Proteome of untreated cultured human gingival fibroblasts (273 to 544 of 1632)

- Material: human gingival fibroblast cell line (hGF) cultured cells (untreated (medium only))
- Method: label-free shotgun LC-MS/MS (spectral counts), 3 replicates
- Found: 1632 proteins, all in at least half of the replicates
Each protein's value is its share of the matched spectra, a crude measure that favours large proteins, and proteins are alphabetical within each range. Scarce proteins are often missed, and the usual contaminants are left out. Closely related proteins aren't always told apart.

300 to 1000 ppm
gene name	description
ABCE1	ATP-binding cassette sub-family E member 1
ACAA2	3-ketoacyl-CoA thiolase, mitochondrial
ACAT1	Acetyl-CoA acetyltransferase, mitochondrial
ACO2	Aconitate hydratase, mitochondrial
ACTR2	Actin-related protein 2
ADSS2	Adenylosuccinate synthetase isozyme 2
AHCYL1	S-adenosylhomocysteine hydrolase-like protein 1
AKAP12	A-kinase anchor protein 12
ALCAM	CD166 antigen
ALDH18A1	Delta-1-pyrroline-5-carboxylate synthase
ALDH7A1	Alpha-aminoadipic semialdehyde dehydrogenase
ANXA7	Annexin A7
AP2B1	AP-2 complex subunit beta
APPL2	DCC-interacting protein 13-beta
ARHGDIA	Rho GDP-dissociation inhibitor 1
ATP6V1A	V-type proton ATPase catalytic subunit A
BASP1	Brain acid soluble protein 1
CAMK2D	Calcium/calmodulin-dependent protein kinase type II subunit delta
CAPRIN1	Caprin-1
CAPZA1	F-actin-capping protein subunit alpha-1
CAPZB	F-actin-capping protein subunit beta
CAT	Catalase
CCAR2	Cell cycle and apoptosis regulator protein 2
CD44	CD44 antigen
CDC37	Hsp90 co-chaperone Cdc37
CKAP5	Cytoskeleton-associated protein 5
CLIP1	CAP-Gly domain-containing linker protein 1
CNN3	Calponin-3
COL6A1	Collagen alpha-1(VI) chain
COPE	Coatomer subunit epsilon
COPS4	COP9 signalosome complex subunit 4
CORO1B	Coronin-1B
CPT1A	Carnitine O-palmitoyltransferase 1, liver isoform
CRABP2	Cellular retinoic acid-binding protein 2
CSDE1	Cold shock domain-containing protein E1
CTNNB1	Catenin beta-1
CTSB	Cathepsin B
CYB5R3	NADH-cytochrome b5 reductase 3
DARS1	Aspartate--tRNA ligase, cytoplasmic
DDAH2	Putative hydrolase DDAH2
DDB1	DNA damage-binding protein 1
DIAPH1	Protein diaphanous homolog 1
DPYSL3	Dihydropyrimidinase-related protein 3
DYNC1I2	Cytoplasmic dynein 1 intermediate chain 2
EEF1B2	Elongation factor 1-beta
EEF1D	Elongation factor 1-delta
EGFR	Epidermal growth factor receptor
EIF2S3	Eukaryotic translation initiation factor 2 subunit 3
EIF3B	Eukaryotic translation initiation factor 3 subunit B
EIF3D	Eukaryotic translation initiation factor 3 subunit D
EIF3I	Eukaryotic translation initiation factor 3 subunit I
EIF3L	Eukaryotic translation initiation factor 3 subunit L
EIF4G2	Eukaryotic translation initiation factor 4 gamma 2
ERLIN2	Erlin-2
ERP44	Endoplasmic reticulum resident protein 44
ETFA	Electron transfer flavoprotein subunit alpha, mitochondrial
ETFB	Electron transfer flavoprotein subunit beta
FAM120A	Constitutive coactivator of PPAR-gamma-like protein 1
FARSB	Phenylalanine--tRNA ligase beta subunit
FBN2	Fibrillin-2
FERMT2	Fermitin family homolog 2
FH	Fumarate hydratase, mitochondrial
FKBP4	Peptidyl-prolyl cis-trans isomerase FKBP4
FKBP9	Peptidyl-prolyl cis-trans isomerase FKBP9
FLII	Protein flightless-1 homolog
FYCO1	FYVE and coiled-coil domain-containing protein 1
G3BP1	Ras GTPase-activating protein-binding protein 1
GART	Trifunctional purine biosynthetic protein adenosine-3
GDI1	Rab GDP dissociation inhibitor alpha
GLS	Glutaminase kidney isoform, mitochondrial
GNAI2	Guanine nucleotide-binding protein G(i) subunit alpha-2
GNB1	Guanine nucleotide-binding protein G(I)/G(S)/G(T) subunit beta-1
GOLGA3	Golgin subfamily A member 3
GOLGB1	Golgin subfamily B member 1
GOT1	Aspartate aminotransferase, cytoplasmic
GPI	Glucose-6-phosphate isomerase
GSR	Glutathione reductase, mitochondrial
GSS	Glutathione synthetase
GSTO1	Glutathione S-transferase omega-1
GSTP1	Glutathione S-transferase P
H1-5	Histone H1.5
HARS1	Histidine--tRNA ligase, cytoplasmic
HLA-A	HLA class I histocompatibility antigen, A alpha chain
HMGB1	High mobility group protein B1
HNRNPA1	Heterogeneous nuclear ribonucleoprotein A1
HNRNPA3	Heterogeneous nuclear ribonucleoprotein A3
HNRNPH1	Heterogeneous nuclear ribonucleoprotein H
HNRNPL	Heterogeneous nuclear ribonucleoprotein L
HOOK3	Protein Hook homolog 3
HP1BP3	Heterochromatin protein 1-binding protein 3
HSD17B10	3-hydroxyacyl-CoA dehydrogenase type-2
HUWE1	E3 ubiquitin-protein ligase HUWE1
IDH1	Isocitrate dehydrogenase [NADP] cytoplasmic
IGFBP7	Insulin-like growth factor-binding protein 7
IKBIP	Inhibitor of nuclear factor kappa-B kinase-interacting protein
ILF2	Interleukin enhancer-binding factor 2
ILF3	Interleukin enhancer-binding factor 3
IMMT	MICOS complex subunit MIC60
KANK2	KN motif and ankyrin repeat domain-containing protein 2
KLC1	Kinesin light chain 1
LAMB2	Laminin subunit beta-2
LAMC1	Laminin subunit gamma-1
LAP3	Cytosol aminopeptidase
LMAN1	Protein ERGIC-53
LPP	Lipoma-preferred partner
LRRC47	Leucine-rich repeat-containing protein 47
LRRC59	Leucine-rich repeat-containing protein 59
MAPK3	Mitogen-activated protein kinase 3
MAT2A	S-adenosylmethionine synthase isoform type-2
MATR3	Matrin-3
MDH1	Malate dehydrogenase, cytoplasmic
MPRIP	Myosin phosphatase Rho-interacting protein
MTDH	Protein LYRIC
MYL6	Myosin light polypeptide 6
MYLK	Myosin light chain kinase, smooth muscle
NANS	N-acetylneuraminate-9-phosphate synthase
NAP1L4	Nucleosome assembly protein 1-like 4
NARS1	Asparagine--tRNA ligase, cytoplasmic
NCLN	BOS complex subunit NCLN
NDUFS1	NADH-ubiquinone oxidoreductase 75 kDa subunit, mitochondrial
NME2	Nucleoside diphosphate kinase B
NNT	NAD(P) transhydrogenase, mitochondrial
NOMO1	BOS complex subunit NOMO1
NONO	Non-POU domain-containing octamer-binding protein
NSF	Vesicle-fusing ATPase
NSFL1C	NSFL1 cofactor p47
NT5E	5'-nucleotidase
NUCB1	Nucleobindin-1
OGDH	2-oxoglutarate dehydrogenase complex component E1
P3H1	Prolyl 3-hydroxylase 1
PA2G4	Proliferation-associated protein 2G4
PABPC1	Polyadenylate-binding protein 1
PAFAH1B1	Platelet-activating factor acetylhydrolase IB subunit beta
PAICS	Bifunctional phosphoribosylaminoimidazole carboxylase/phosphoribosylaminoimidazole succinocarboxamide synthetase
PAK2	Serine/threonine-protein kinase PAK 2
PALM2AKAP2	PALM2-AKAP2 fusion protein
PAPSS2	Bifunctional 3'-phosphoadenosine 5'-phosphosulfate synthase 2
PCBP1	Poly(rC)-binding protein 1
PCNA	Proliferating cell nuclear antigen
PDGFRB	Platelet-derived growth factor receptor beta
PDLIM4	PDZ and LIM domain protein 4
PDLIM5	PDZ and LIM domain protein 5
PEPD	Xaa-Pro dipeptidase
PGD	6-phosphogluconate dehydrogenase, decarboxylating
PGLS	6-phosphogluconolactonase
PGM1	Phosphoglucomutase-1
PHB1	Prohibitin 1
PHB2	Prohibitin-2
PITRM1	Presequence protease, mitochondrial
PLOD1	Procollagen-lysine,2-oxoglutarate 5-dioxygenase 1
PLOD2	Procollagen-lysine,2-oxoglutarate 5-dioxygenase 2
PLOD3	Multifunctional procollagen lysine hydroxylase and glycosyltransferase LH3
PLXNB2	Plexin-B2
PPIB	Peptidyl-prolyl cis-trans isomerase B
PPP1CA	Serine/threonine-protein phosphatase PP1-alpha catalytic subunit
PPP1R18	Phostensin
PRDX2	Peroxiredoxin-2
PRDX6	Peroxiredoxin-6
PRKAR1A	cAMP-dependent protein kinase type I-alpha regulatory subunit
PRKAR2A	cAMP-dependent protein kinase type II-alpha regulatory subunit
PSMA1	Proteasome subunit alpha type-1
PSMA6	Proteasome subunit alpha type-6
PSMC4	26S proteasome regulatory subunit 6B
PSMD1	26S proteasome non-ATPase regulatory subunit 1
PSMD11	26S proteasome non-ATPase regulatory subunit 11
PSMD2	26S proteasome non-ATPase regulatory subunit 2
PSMD4	26S proteasome non-ATPase regulatory subunit 4
PTBP1	Polypyrimidine tract-binding protein 1
PTPN11	Tyrosine-protein phosphatase non-receptor type 11
PYGB	Glycogen phosphorylase, brain form
QARS1	Glutamine--tRNA ligase
RAB1A	Ras-related protein Rab-1A
RAB2A	Ras-related protein Rab-2A
RAB5C	Ras-related protein Rab-5C
RAB7A	Ras-related protein Rab-7a
RAC1	Ras-related C3 botulinum toxin substrate 1
RACK1	Small ribosomal subunit protein RACK1
RAN	GTP-binding nuclear protein Ran
RHOA	Transforming protein RhoA
RNPEP	Aminopeptidase B
ROCK2	Rho-associated protein kinase 2
RPL10	Large ribosomal subunit protein uL16
RPL10A	Large ribosomal subunit protein uL1
RPL12	Large ribosomal subunit protein uL11
RPL13	Large ribosomal subunit protein eL13
RPL13A	Large ribosomal subunit protein uL13
RPL14	Large ribosomal subunit protein eL14
RPL24	Large ribosomal subunit protein eL24
RPL26	Large ribosomal subunit protein uL24
RPL30	Large ribosomal subunit protein eL30
RPL36	Large ribosomal subunit protein eL36
RPL6	Large ribosomal subunit protein eL6
RPL7	Large ribosomal subunit protein uL30
RPL7A	Large ribosomal subunit protein eL8
RPL8	Large ribosomal subunit protein uL2
RPL9	Large ribosomal subunit protein uL6
RPLP0	Large ribosomal subunit protein uL10
RPS11	Small ribosomal subunit protein uS17
RPS12	Small ribosomal subunit protein eS12
RPS14	Small ribosomal subunit protein uS11
RPS17	Small ribosomal subunit protein eS17
RPS19	Small ribosomal subunit protein eS19
RPS2	Small ribosomal subunit protein uS5
RPS4X	Small ribosomal subunit protein eS4, X isoform
RPS5	Small ribosomal subunit protein uS7
RPS6	Small ribosomal subunit protein eS6
RPS7	Small ribosomal subunit protein eS7
RPS8	Small ribosomal subunit protein eS8
RPSA	Small ribosomal subunit protein uS2
RTCB	RNA-splicing ligase RtcB homolog
S100A4	Protein S100-A4
S100A6	Protein S100-A6
SARS1	Serine--tRNA ligase, cytoplasmic
SBDS	Ribosome maturation protein SBDS
SDHA	Succinate dehydrogenase [ubiquinone] flavoprotein subunit, mitochondrial
SEC22B	Vesicle-trafficking protein SEC22b
SEC24D	Protein transport protein Sec24D
SEPTIN11	Septin-11
SEPTIN7	Septin-7
SERBP1	SERPINE1 mRNA-binding protein 1
SF3B2	Splicing factor 3B subunit 2
SFXN3	Sideroflexin-3
SGCD	Delta-sarcoglycan
SH3GL1	Endophilin-A2
SLC25A3	Solute carrier family 25 member 3
SLC25A6	ADP/ATP translocase 3
SLC3A2	Amino acid transporter heavy chain SLC3A2
SNX6	Sorting nexin-6
SOD1	Superoxide dismutase [Cu-Zn]
SPAG9	C-Jun-amino-terminal kinase-interacting protein 4
SRP68	Signal recognition particle subunit SRP68
SRPRA	Signal recognition particle receptor subunit alpha
SRSF1	Serine/arginine-rich splicing factor 1
STIP1	Stress-induced-phosphoprotein 1
STMN1	Stathmin
STOM	Stomatin
STRAP	Serine-threonine kinase receptor-associated protein
SUCLG2	Succinate--CoA ligase [GDP-forming] subunit beta, mitochondrial
TMED10	Transmembrane emp24 domain-containing protein 10
TMED9	Transmembrane emp24 domain-containing protein 9
TMOD3	Tropomodulin-3
TNPO1	Transportin-1
TNS3	Tensin-3
TOM1	Target of Myb1 membrane trafficking protein
TOR1AIP1	Torsin-1A-interacting protein 1
TPP2	Tripeptidyl-peptidase 2
TPT1	Translationally-controlled tumor protein
TRIOBP	TRIO and F-actin-binding protein
TRIP6	Thyroid receptor-interacting protein 6
TUBB3	Tubulin beta-3 chain
TUBB4B	Tubulin beta-4B chain
TUBB6	Tubulin beta-6 chain
TWF1	Twinfilin-1
UACA	Uveal autoantigen with coiled-coil domains and ankyrin repeats
UBAP2L	Ubiquitin-associated protein 2-like
UGP2	UTP--glucose-1-phosphate uridylyltransferase
UPF1	Regulator of nonsense transcripts 1
UQCRC1	Cytochrome b-c1 complex subunit 1, mitochondrial
USO1	General vesicular transport factor p115
USP14	Ubiquitin carboxyl-terminal hydrolase 14
VAMP3	Vesicle-associated membrane protein 3
VASP	Vasodilator-stimulated phosphoprotein
VAT1	Synaptic vesicle membrane protein VAT-1 homolog
VDAC1	Non-selective voltage-gated ion channel VDAC1
VDAC2	Non-selective voltage-gated ion channel VDAC2
WARS1	Tryptophan--tRNA ligase, cytoplasmic
WASHC2A	WASH complex subunit 2A
WNT5A	Protein Wnt-5a
YARS1	Tyrosine--tRNA ligase, cytoplasmic
YBX1	Y-box-binding protein 1
YWHAG	14-3-3 protein gamma
YWHAH	14-3-3 protein eta